Proteins co-purifying with HA-tagged MOF-3KR mutant from human HEK293F cells, compared with empty-vector pull-downs

MOF (KAT8) is the acetyltransferase that marks histone H4 lysine 16, and it acts within the MSL and NSL complexes. The deacetylase SIRT2 removes acetyl groups from MOF at lysines 113, 116 and 175. The 3KR mutant changes all three lysines to arginine, so they cannot be acetylated. HEK293F cells expressing HA-tagged MOF-3KR or an empty vector were subjected to anti-HA pull-down and label-free mass spectrometry.

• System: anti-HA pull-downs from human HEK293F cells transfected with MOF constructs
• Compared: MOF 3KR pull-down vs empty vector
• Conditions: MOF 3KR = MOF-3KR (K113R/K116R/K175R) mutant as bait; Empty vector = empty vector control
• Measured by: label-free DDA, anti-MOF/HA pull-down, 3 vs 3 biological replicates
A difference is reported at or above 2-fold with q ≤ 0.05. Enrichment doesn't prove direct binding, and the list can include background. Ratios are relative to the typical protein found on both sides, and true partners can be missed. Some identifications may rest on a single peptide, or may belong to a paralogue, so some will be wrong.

Of 505 proteins compared, 11 were enriched.

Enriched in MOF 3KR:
• KAT8, Histone acetyltransferase KAT8; 8300×, 3/3 agree

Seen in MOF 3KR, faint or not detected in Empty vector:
• MSL1, Male-specific lethal 1 homolog; 3/3 replicates
• KANSL1, KAT8 regulatory NSL complex subunit 1; 3/3 replicates
• MSL3, MSL complex subunit 3; 3/3 replicates
• MSL2, E3 ubiquitin-protein ligase MSL2; 3/3 replicates
• HERC2, E3 ubiquitin-protein ligase HERC2; 3/3 replicates
• MCRS1, Microspherule protein 1; 3/3 replicates
• BAG2, BAG family molecular chaperone regulator 2; 3/3 replicates
• SUPT16H, FACT complex subunit SPT16; 3/3 replicates
• NPM3, Nucleoplasmin-3; 3/3 replicates
• MACIR, Macrophage immunometabolism regulator; 3/3 replicates

The mutant bait still pulls down the MSL complex subunits MSL1, MSL2 and MSL3. It also recovers the NSL complex members KANSL1 and MCRS1, so loss of these acetylation sites does not prevent assembly of either MOF complex. Because the bait is overexpressed, proteins seen only with it, such as the chaperone BAG2, may include binders of the tagged protein itself rather than endogenous partners.